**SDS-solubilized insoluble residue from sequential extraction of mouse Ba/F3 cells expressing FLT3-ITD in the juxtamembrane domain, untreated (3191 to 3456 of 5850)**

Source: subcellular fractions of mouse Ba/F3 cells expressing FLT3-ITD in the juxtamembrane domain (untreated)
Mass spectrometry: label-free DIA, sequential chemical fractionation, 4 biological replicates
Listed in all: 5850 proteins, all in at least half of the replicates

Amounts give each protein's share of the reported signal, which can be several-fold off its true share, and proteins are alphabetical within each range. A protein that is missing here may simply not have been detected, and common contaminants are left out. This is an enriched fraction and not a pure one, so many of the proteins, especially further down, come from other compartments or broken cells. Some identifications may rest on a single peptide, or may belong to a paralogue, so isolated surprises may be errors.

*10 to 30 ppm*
gene,accession,protein
Abcb8,Q9CXJ4,Mitochondrial potassium channel ATP-binding subunit
Acsf2,Q8VCW8,"Medium-chain acyl-CoA ligase ACSF2, mitochondrial"
Actr10,Q9QZB7,Actin-related protein 10
Adck1,Q9D0L4,AarF domain-containing protein kinase 1
Aff1,O88573,AF4/FMR2 family member 1
Aff4,Q9ESC8,AF4/FMR2 family member 4
Akr1a1,Q9JII6,Aldo-keto reductase family 1 member A1
Anapc16,Q9CPV2,Anaphase-promoting complex subunit 16
Anapc2,Q8BZQ7,Anaphase-promoting complex subunit 2
Anxa4,P97429,Annexin A4
Ap1g1,P22892,AP-1 complex subunit gamma-1
Arfrp1,Q8BXL7,ADP-ribosylation factor-related protein 1
Arl2,Q9D0J4,ADP-ribosylation factor-like protein 2
Arrb1,Q8BWG8,Beta-arrestin-1
Asxl2,Q8BZ32,Putative Polycomb group protein ASXL2
Atn1,O35126,Atrophin-1
Atp6v1b2,P62814,"V-type proton ATPase subunit B, brain isoform"
Auh,Q9JLZ3,"Methylglutaconyl-CoA hydratase, mitochondrial"
Bcl2l1,Q64373,Bcl-2-like protein 1
Bst2,Q8R2Q8,Bone marrow stromal antigen 2
Bud23,Q9CY21,18S rRNA (guanine-N(7))-methyltransferase
C2cd2l,Q80X80,Phospholipid transfer protein C2CD2L
Camlg,P49070,Guided entry of tail-anchored proteins factor CAMLG
Casp6,O08738,Caspase-6
Casp7,P97864,Caspase-7
Ccdc88b,Q4QRL3,Coiled-coil domain-containing protein 88B
Ccpg1,Q640L3,Cell cycle progression protein 1
Cd63,P41731,CD63 antigen
Cdc23,Q8BGZ4,Cell division cycle protein 23 homolog
Cdc45,Q9Z1X9,Cell division control protein 45 homolog
Cdk5rap2,Q8K389,CDK5 regulatory subunit-associated protein 2
Cenpe,Q6RT24,Centromere-associated protein E
Cep250,Q60952,Centrosome-associated protein CEP250
Cep68,Q8C0D9,Centrosomal protein of 68 kDa
Chmp3,Q9CQ10,Charged multivesicular body protein 3
Clk1,P22518,Dual specificity protein kinase CLK1
Cnep1r1,Q3UJ81,Nuclear envelope phosphatase-regulatory subunit 1
Cnot11,Q9CWN7,CCR4-NOT transcription complex subunit 11
Cnot6l,Q8VEG6,CCR4-NOT transcription complex subunit 6-like
Cntrob,Q8CB62,Centrobin
Cops3,O88543,COP9 signalosome complex subunit 3
Cops6,O88545,COP9 signalosome complex subunit 6
Cops7a,Q9CZ04,COP9 signalosome complex subunit 7a
Cox14,Q8BH51,Cytochrome c oxidase assembly protein COX14
Cpne1,Q8C166,Copine-1
Cpox,P36552,"Oxygen-dependent coproporphyrinogen-III oxidase, mitochondrial"
Cry1,P97784,Cryptochrome-1
Csf2rb2,P26954,Interleukin-3 receptor class 2 subunit beta
Ctnna1,P26231,Catenin alpha-1
Ctsa,P16675,Lysosomal protective protein
Ctsb,P10605,Cathepsin B
Ctsz,Q9WUU7,Cathepsin Z
Cwf19l2,Q8BG79,CWF19-like protein 2
Cyfip1,Q7TMB8,Cytoplasmic FMR1-interacting protein 1
Dbnl,Q62418,Drebrin-like protein
Dcps,Q9DAR7,m7GpppX diphosphatase
Dcxr,Q91X52,L-xylulose reductase
Def6,Q8C2K1,Differentially expressed in FDCP 6
Denr,Q9CQJ6,Density-regulated protein
Dnajc21,E9Q8D0,DnaJ homolog subfamily C member 21
Dnmt3b,O88509,DNA (cytosine-5)-methyltransferase 3B
Dync1i2,O88487,Cytoplasmic dynein 1 intermediate chain 2
Edf1,Q9JMG1,Endothelial differentiation-related factor 1
Efr3a,Q8BG67,Protein EFR3 homolog A
Eif2b2,Q99LD9,Translation initiation factor eIF2B subunit beta
Eif2b5,Q8CHW4,Translation initiation factor eIF2B subunit epsilon
Eif2d,Q61211,Eukaryotic translation initiation factor 2D
Eif4enif1,Q9EST3,Eukaryotic translation initiation factor 4E transporter
Elf4,Q9Z2U4,ETS-related transcription factor Elf-4
Elp1,Q7TT37,Elongator complex protein 1
Entpd6,Q3U0P5,Ectonucleoside triphosphate diphosphohydrolase 6
Eps15,P42567,Epidermal growth factor receptor substrate 15
Ercc1,P07903,DNA excision repair protein ERCC-1
Esrra,O08580,Steroid hormone receptor ERR1
Ethe1,Q9DCM0,"Persulfide dioxygenase ETHE1, mitochondrial"
Exoc1,Q8R3S6,Exocyst complex component 1
Exoc5,Q3TPX4,Exocyst complex component 5
Faf1,P54731,FAS-associated factor 1
Fam32a,Q9CR80,Protein FAM32A
Frk,Q922K9,Tyrosine-protein kinase FRK
Fxn,O35943,"Frataxin, mitochondrial"
Fxr2,Q9WVR4,RNA-binding protein FXR2
Fyb1,O35601,FYN-binding protein 1
Gabpa,Q00422,GA-binding protein alpha chain
Gcdh,Q60759,"Glutaryl-CoA dehydrogenase, mitochondrial"
Gdpd1,Q9CRY7,Lysophospholipase D GDPD1
Gemin5,Q8BX17,Gem-associated protein 5
Ggcx,Q9QYC7,Vitamin K-dependent gamma-carboxylase
Gins4,Q99LZ3,DNA replication complex GINS protein SLD5
Gkn1,Q9CR36,Gastrokine-1
Glce,Q9EPS3,D-glucuronyl C5-epimerase
Glod4,Q9CPV4,Glyoxalase domain-containing protein 4
Gm6096,Gm6096,
Gpalpp1,Q69ZC8,GPALPP motifs-containing protein 1
Grsf1,Q8C5Q4,G-rich sequence factor 1
Gsr,P47791,"Glutathione reductase, mitochondrial"
Gypc,Q78HU7,Glycophorin-C
Gzf1,Q4VBD9,GDNF-inducible zinc finger protein 1
Hars,Hars,
Haus8,Q99L00,HAUS augmin-like complex subunit 8
Hdac3,O88895,Histone deacetylase 3
Hexim1,Q8R409,Protein HEXIM1
Hirip3,Q8BLH7,HIRA-interacting protein 3
Hjurp,Q6PG16,Holliday junction recognition protein
Hltf,Q6PCN7,Helicase-like transcription factor
Hmg20b,Q9Z104,SWI/SNF-related matrix-associated actin-dependent regulator of chromatin subfamily E member 1-related
Homez,Q80W88,Homeobox and leucine zipper protein Homez
Htatsf1,Q8BGC0,17S U2 SnRNP complex component HTATSF1
Igbp1,Q61249,Immunoglobulin-binding protein 1
Ikzf5,Q8BU00,Zinc finger protein Pegasus
Ilvbl,Q8BU33,2-hydroxyacyl-CoA lyase 2
Inip,Q3TXT3,SOSS complex subunit C
Ino80b,Q99PT3,INO80 complex subunit B
Irf2,P23906,Interferon regulatory factor 2
Itga4,Q00651,Integrin alpha-4
Itgb3bp,Q9CQ82,Centromere protein R
Jade1,Q6ZPI0,Protein Jade-1
Jpt2,Q6PGH2,Jupiter microtubule associated homolog 2
Kat5,Q8CHK4,Histone acetyltransferase KAT5
Kat8,Q9D1P2,Histone acetyltransferase KAT8
Kdm4a,Q8BW72,Lysine-specific demethylase 4A
Kdm7a,Q3UWM4,Lysine-specific demethylase 7A
Kmt5b,Q3U8K7,Histone-lysine N-methyltransferase KMT5B
Lims1,Q99JW4,LIM and senescent cell antigen-like-containing domain protein 1
Lrif1,Q8CDD9,Ligand-dependent nuclear receptor-interacting factor 1
Lrrc8c,Q8R502,Volume-regulated anion channel subunit LRRC8C
Lsm1,Q8VC85,U6 snRNA-associated Sm-like protein LSm1
Map1s,Q8C052,Microtubule-associated protein 1S
Map3k20,Q9ESL4,Mitogen-activated protein kinase kinase kinase 20
Map4,P27546,Microtubule-associated protein 4
Map7d1,A2AJI0,MAP7 domain-containing protein 1
Mapk14,P47811,Mitogen-activated protein kinase 14
Mark2,Q05512,Serine/threonine-protein kinase MARK2
Maz,P56671,Myc-associated zinc finger protein
Mcfd2,Q8K5B2,Multiple coagulation factor deficiency protein 2 homolog
Med22,Q62276,Mediator of RNA polymerase II transcription subunit 22
Med28,Q920D3,Mediator of RNA polymerase II transcription subunit 28
Med7,Q9CZB6,Mediator of RNA polymerase II transcription subunit 7
Mien1,Q9CQ86,Migration and invasion enhancer 1
Mpdu1,Q9R0Q9,Mannose-P-dolichol utilization defect 1 protein
Mri1,Q9CQT1,Methylthioribose-1-phosphate isomerase
Mrpl2,Q9D773,Large ribosomal subunit protein uL2m
Mrpl27,Q99N92,Large ribosomal subunit protein bL27m
Mrpl54,Q9CPW3,Large ribosomal subunit protein mL54
Mrpl55,Q9CZ83,Large ribosomal subunit protein mL55
Mrps18b,Q99N84,Small ribosomal subunit protein mS40
Msl3,Q9WVG9,MSL complex subunit 3
Mtfr1,Q99MB2,Mitochondrial fission regulator 1
Mtfr2,Q8VED8,Mitochondrial fission regulator 2
Mtnd1,P03888,NADH-ubiquinone oxidoreductase chain 1
Mtor,Q9JLN9,Serine/threonine-protein kinase mTOR
Mul1,Q8VCM5,Mitochondrial ubiquitin ligase activator of NFKB 1
Myc,P01108,Myc proto-oncogene protein
Myo5a,Q99104,Unconventional myosin-Va
N4bp2,N4bp2,
Ndc80,Q9D0F1,Kinetochore protein NDC80 homolog
Ndrg3,Q9QYF9,Protein NDRG3
Ndufaf2,Q59J78,NADH dehydrogenase [ubiquinone] 1 alpha subcomplex assembly factor 2
Nek7,Q9ES74,Serine/threonine-protein kinase Nek7
Ngp,O08692,Neutrophilic granule protein
Nsrp1,Q5NCR9,Nuclear speckle splicing regulatory protein 1
Nsun5,Q8K4F6,28S rRNA (cytosine-C(5))-methyltransferase
Nucb1,Q02819,Nucleobindin-1
Nucks1,Q80XU3,Nuclear ubiquitous casein and cyclin-dependent kinase substrate 1
Nudcd3,Q8R1N4,NudC domain-containing protein 3
Orc6,Q9WUJ8,Origin recognition complex subunit 6
Pcf11,G3X9Z4,Pre-mRNA cleavage complex 2 protein Pcf11
Pcgf2,P23798,Polycomb group RING finger protein 2
Pcgf6,Q99NA9,Polycomb group RING finger protein 6
Pdap1,Q3UHX2,28 kDa heat- and acid-stable phosphoprotein
Pdlim7,Q3TJD7,PDZ and LIM domain protein 7
Pex10,B1AUE5,Peroxisome biogenesis factor 10
Pfas,Q5SUR0,Phosphoribosylformylglycinamidine synthase
Phc1,Q64028,Polyhomeotic-like protein 1
Pibf1,Pibf1,
Plekha2,Q9ERS5,Pleckstrin homology domain-containing family A member 2
Plekha5,Plekha5,
Plpp6,Q9D4F2,Polyisoprenoid diphosphate/phosphate phosphohydrolase PLPP6
Polr2k,Q63871,"DNA-directed RNA polymerases I, II, and III subunit RPABC4"
Ppp2r2a,Q6P1F6,Serine/threonine-protein phosphatase 2A 55 kDa regulatory subunit B alpha isoform
Ppp3r1,Q63810,Calcineurin subunit B type 1
Ppwd1,Q8CEC6,Peptidylprolyl isomerase domain and WD repeat-containing protein 1
Prpf18,Q8BM39,Pre-mRNA-splicing factor 18
Prr14,Q7TPN9,Proline-rich protein 14
Psmb3,Q9R1P1,Proteasome subunit beta type-3
Psmb7,P70195,Proteasome subunit beta type-7
Ptpn12,P35831,Tyrosine-protein phosphatase non-receptor type 12
Ptpn7,Q8BUM3,Tyrosine-protein phosphatase non-receptor type 7
Pus1,Q9WU56,Pseudouridylate synthase 1 homolog
Pus10,Q9D3U0,tRNA pseudouridine synthase Pus10
Rab24,P35290,Ras-related protein Rab-24
Ranbp9,P69566,Ran-binding protein 9
Rbm15b,Q6PHZ5,Putative RNA-binding protein 15B
Rdh14,Q9ERI6,Retinol dehydrogenase 14
Rev1,Q920Q2,DNA repair protein REV1
Rfx5,Q9JL61,DNA-binding protein Rfx5
Rnaseh2c,Q9CQ18,Ribonuclease H2 subunit C
Rnf114,Q9ET26,E3 ubiquitin-protein ligase RNF114
Rnf5,O35445,E3 ubiquitin-protein ligase RNF5
Rp2,Q9EPK2,Protein XRP2
Rtfdc1,Rtfdc1,
S100pbp,Q9D5K4,S100P-binding protein
Sapcd2,Q9D818,Suppressor APC domain-containing protein 2
Sbds,P70122,Ribosome maturation protein SBDS
Scd2,P13011,Stearoyl-CoA desaturase 2
Sepsecs,Q6P6M7,O-phosphoseryl-tRNA(Sec) selenium transferase
Setmar,Q80UJ9,Histone-lysine N-methyltransferase SETMAR
Sfxn2,Q925N2,Sideroflexin-2
Sin3b,Q62141,Paired amphipathic helix protein Sin3b
Sla2,Q8R4L0,Src-like-adapter 2
Slc18a2,Q8BRU6,Synaptic vesicular amine transporter
Slc25a20,Q9Z2Z6,Mitochondrial carnitine/acylcarnitine carrier protein
Slc30a6,Q8BJM5,Zinc transporter 6
Slc7a5,Q9Z127,Large neutral amino acids transporter small subunit 1
Slfn8,B1ARD8,Schlafen family member 8
Slx4ip,Q9D7Y9,Protein SLX4IP
Smarcad1,Q04692,SWI/SNF-related matrix-associated actin-dependent regulator of chromatin subfamily A containing DEAD/H box 1
Snap29,Q9ERB0,Synaptosomal-associated protein 29
Spag5,Q7TME2,Sperm-associated antigen 5
Sri,Q6P069,Sorcin
Stam2,O88811,Signal transducing adapter molecule 2
Stk10,O55098,Serine/threonine-protein kinase 10
Sult1a1,P52840,Sulfotransferase 1A1
Swap70,Q6A028,Switch-associated protein 70
Tapt1,Q4VBD2,Transmembrane anterior posterior transformation protein 1
Tbcd,Q8BYA0,Tubulin-specific chaperone D
Tbk1,Q9WUN2,Serine/threonine-protein kinase TBK1
Tbl1xr1,Q8BHJ5,F-box-like/WD repeat-containing protein TBL1XR1
Tdrd7,Q8K1H1,Tudor domain-containing protein 7
Tent4b,Q68ED3,Terminal nucleotidyltransferase 4B
Tfb1m,Q8JZM0,"Dimethyladenosine transferase 1, mitochondrial"
Tfg,Tfg,
Thbs1,P35441,Thrombospondin-1
Tmbim6,Q9D2C7,Bax inhibitor 1
Tmem115,Q9WUH1,Transmembrane protein 115
Tmem131,O70472,Transmembrane protein 131
Tmem14c,Q9CQN6,Transmembrane protein 14C
Tmem237,Q3V0J1,Transmembrane protein 237
Tnpo3,Q6P2B1,Transportin-3
Tomm34,Q9CYG7,Mitochondrial import receptor subunit TOM34
Topbp1,Q6ZQF0,DNA topoisomerase 2-binding protein 1
Tpm4,Q6IRU2,Tropomyosin alpha-4 chain
Trerf1,Q8BXJ2,Transcriptional-regulating factor 1
Trim25,Q61510,E3 ubiquitin/ISG15 ligase TRIM25
Trnt1,Q8K1J6,"CCA tRNA nucleotidyltransferase 1, mitochondrial"
Trpv2,Q9WTR1,Transient receptor potential cation channel subfamily V member 2
Tubgcp3,P58854,Gamma-tubulin complex component 3
Txn2,P97493,"Thioredoxin, mitochondrial"
Ube4a,E9Q735,Ubiquitin conjugation factor E4 A
Uchl3,Q9JKB1,Ubiquitin carboxyl-terminal hydrolase isozyme L3
Unc45a,Q99KD5,Protein unc-45 homolog A
Uqcc1,Q9CWU6,Ubiquinol-cytochrome c reductase complex assembly factor 1
Vamp7,P70280,Vesicle-associated membrane protein 7
Vps26b,Q8C0E2,Vacuolar protein sorting-associated protein 26B
Washc2,Q6PGL7,WASH complex subunit 2
Wdr76,A6PWY4,WD repeat-containing protein 76
Wdr77,Q99J09,Methylosome protein WDR77
Wwp2,Q9DBH0,NEDD4-like E3 ubiquitin-protein ligase WWP2
Xrn1,P97789,5'-3' exoribonuclease 1
Xxylt1,Q3U4G3,Xyloside xylosyltransferase 1
Zdhhc21,Q9D270,Palmitoyltransferase ZDHHC21
Zeb1,Q64318,Zinc finger E-box-binding homeobox 1
Zfp646,Q6NV66,Zinc finger protein 646
Zfyve27,Q3TXX3,Protrudin
Znf48,Q3US17,Zinc finger protein 48
Znf800,Q0VEE6,Zinc finger protein 800